LGALS3 – Galectin, Sus scrofa

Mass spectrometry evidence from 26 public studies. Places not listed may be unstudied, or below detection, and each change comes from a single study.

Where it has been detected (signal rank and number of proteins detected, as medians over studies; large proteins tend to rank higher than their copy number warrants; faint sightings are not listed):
* IPEC-J2 cells  rank 40 of 2000 (1 study)
* IPEC-J2 cells (Sus scrofa with Salmonella enterica)  rank 43 of 2100 (1 study)
* bladder urothelium  rank 40 of 490 (1 study)
* distal colon  rank 140 of 3200 (1 study)
* cecum  rank 170 of 3500 (1 study)
* pancreatic ductal organoids  rank 310 of 8300 (1 study)
* proximal colon  rank 220 of 3500 (1 study)
* lung  rank 320 of 4600 (1 study)
* lung lower lobe  rank 290 of 3200 (1 study)
* lung upper lobe  rank 350 of 2900 (1 study)
* lung  rank 450 of 4200 (2 studies, 420 to 470)
* anterior pituitary cells  rank 700 of 6400 (1 study)
* endometrium  rank 760 of 5100 (1 study)
* airway leukocytes  rank 750 of 2400 (1 study)
* ileum  rank 980 of 3300 (1 study)
* vocal fold  rank 730 of 1600 (1 study)
* granulosa cells  rank 1200 of 3700 (2 studies, 670 to 1700)
* small intestine submucosa  rank 890 of 1300 (1 study)
* stomach pylorus  rank 1400 of 3000 (1 study)
* glomerulus  rank 940 of 1400 (1 study)
* peripheral blood mononuclear cells  rank 1400 of 2800 (1 study)
* breast  rank 1300 of 2200 (1 study)
* longissimus dorsi muscle  rank 2300 of 5100 (1 study)
* skeletal muscle  rank 1800 of 3000 (1 study)
* jejunum  rank 2000 of 3500 (1 study)
* duodenum  rank 2000 of 3500 (1 study)
* right atrium  rank 2600 of 5200 (1 study)
* pituitary gland  rank 2900 of 6400 (1 study)
* left atrium  rank 2700 of 5200 (1 study)
* pancreas  rank 3300 of 6500 (2 studies, 3200 to 3400)
* right ventricle  rank 3100 of 5000 (1 study)
* caudate nucleus  rank 3400 of 5100 (1 study)

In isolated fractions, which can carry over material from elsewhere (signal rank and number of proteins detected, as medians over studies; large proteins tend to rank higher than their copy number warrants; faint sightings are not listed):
* small intestine, decellularized extracellular matrix  rank 55 of 730 (1 study)
* small intestine, extracellular matrix  rank 160 of 700 (1 study)
* stomach, decellularized extracellular matrix  rank 160 of 660 (1 study)
* seminal plasma, extracellular vesicles  rank 290 of 1700 (2 studies, 110 to 460)

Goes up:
* skeletal muscle (tibialis cranialis) of 3.5-month-old pigs | Duchenne muscular dystrophy model (DMD exon 52 deletion) vs wild type | 6.4x (n=3)